Xenopus tropicalis Heat shock protein 90kDa alpha (Cytosolic), class B member 1 (hsp90ab1) [Q5BL42]

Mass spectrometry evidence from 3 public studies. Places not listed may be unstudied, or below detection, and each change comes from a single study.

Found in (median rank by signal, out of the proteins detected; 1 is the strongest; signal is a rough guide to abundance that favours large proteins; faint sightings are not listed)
embryo — no. 8 of 1900 (1 study)
toe tip with claw — no. 180 of 2100 (1 study)
toe tip — no. 200 of 2300 (1 study)
back skin — no. 270 of 2100 (1 study)

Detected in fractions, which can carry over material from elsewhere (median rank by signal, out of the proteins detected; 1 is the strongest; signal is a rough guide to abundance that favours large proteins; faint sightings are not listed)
skin, stratum corneum — no. 62 of 1200 (1 study)